== LOC100859737, Tubulin alpha chain, Gallus gallus ==

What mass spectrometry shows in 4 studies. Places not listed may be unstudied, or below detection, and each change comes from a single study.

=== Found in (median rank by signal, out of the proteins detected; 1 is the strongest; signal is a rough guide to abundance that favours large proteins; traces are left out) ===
- brain  #1 of 6300 (1 study)
- DT40 cells  #3 of 4100 (1 study)
- chondrogenic micromass culture  #9 of 5900 (1 study)
- breast muscle  #54 of 400 (1 study)

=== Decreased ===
- day 15 vs day 1 of chondrogenic culture, in chondrogenic micromass cultures from chicken embryonic limb bud chondroprogenitor cells: 12-fold (n=3)
- day 6 vs day 1 of chondrogenic culture, in chondrogenic micromass cultures from chicken embryonic limb bud chondroprogenitor cells: 7.3-fold (n=3)